# Psmd4 26S proteasome non-ATPase regulatory subunit 4, Cricetulus griseus

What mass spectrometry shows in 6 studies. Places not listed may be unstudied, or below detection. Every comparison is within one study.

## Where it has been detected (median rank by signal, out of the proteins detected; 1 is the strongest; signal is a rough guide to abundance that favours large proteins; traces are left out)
- CHO-K1 cells	no. 410 of 3000 (5 studies, 210 to 840)
- CHO-K1GS cells	no. 840 of 4700 (1 study)
- CHO cells	no. 760 of 1200 (1 study)